Title: bauD (Probable GABA permease) in Pseudomonas aeruginosa

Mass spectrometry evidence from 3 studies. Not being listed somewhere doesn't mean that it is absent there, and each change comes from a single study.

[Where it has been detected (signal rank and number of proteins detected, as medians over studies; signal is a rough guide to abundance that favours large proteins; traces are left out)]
cultured cells  no. 2300 of 3600 (2 studies, 2100 to 2400)

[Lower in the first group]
Pseudomonas aeruginosa cultured in LB medium to early stationary phase; oxaborole-resistant mutant 5 vs wild type: 3.6x (n=4)
Pseudomonas aeruginosa cultured in LB medium to early stationary phase; oxaborole-resistant mutant 10 vs wild type: 3.6x (n=4)
Pseudomonas aeruginosa PAO1 cells; 10 µM D3 vs DMSO: 2.6x (n=4)